## ACTR1B (ARP1 actin-related protein 1 homolog B, centractin beta (yeast)), Equus caballus

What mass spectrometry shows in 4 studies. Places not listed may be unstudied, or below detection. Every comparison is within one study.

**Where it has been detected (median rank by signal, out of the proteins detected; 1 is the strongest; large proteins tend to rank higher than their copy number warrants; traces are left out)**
• articular cartilage  rank 640 of 3000 (1 study)
• superficial digital flexor tendon  rank 1100 of 4600 (1 study)
• common digital extensor tendon  rank 980 of 3800 (1 study)
• deep digital flexor tendon  rank 1200 of 3900 (1 study)
• left atrium  rank 1900 of 3800 (2 studies, 1800 to 2100)
• right atrium  rank 2000 of 3900 (2 studies)
• right ventricle  rank 2300 of 4600 (1 study)
• left ventricle  rank 2300 of 4500 (1 study)